**Lysine-specific demethylase 6B (Kdm6b), Rattus norvegicus**

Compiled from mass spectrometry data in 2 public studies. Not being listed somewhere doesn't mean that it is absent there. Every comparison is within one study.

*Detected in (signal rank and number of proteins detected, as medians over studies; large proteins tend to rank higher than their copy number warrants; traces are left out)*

* INS-1E cells | no. 6800 of 10000 (1 study)

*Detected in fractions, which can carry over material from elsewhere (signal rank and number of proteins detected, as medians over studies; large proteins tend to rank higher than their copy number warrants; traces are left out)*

* INS-1E cells, nucleus | no. 2500 of 9300 (1 study)

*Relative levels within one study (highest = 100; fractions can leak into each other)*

* fractions of INS-1E cells: nucleus 100, whole 12, cytoplasm 11, membranes 8

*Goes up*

* iE-DAP with CDX vs iE-DAP alone [rat alveolar macrophage NR8383 cells]: 3.3x (n=4)

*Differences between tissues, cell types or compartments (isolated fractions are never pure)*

* nucleus vs total lysate [Rattus norvegicus INS-1E cells]: 7.9x higher (n=3)